E3 ubiquitin protein ligase (Rnf20) in Cricetulus griseus [G3HJY1]

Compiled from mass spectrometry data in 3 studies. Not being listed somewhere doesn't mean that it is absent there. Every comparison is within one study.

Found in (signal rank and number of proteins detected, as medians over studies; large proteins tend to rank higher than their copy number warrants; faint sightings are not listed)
  CHO-K1 cells | no. 1300 of 4400 (3 studies, 1000 to 1800)
  CHO-K1GS cells | no. 2300 of 4700 (1 study)

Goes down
  non-antibody-producing CHO-K1GS cells grown in shake-flask culture; stationary phase (168 h) vs exponential growth phase (96 h): 2.3× (n=4)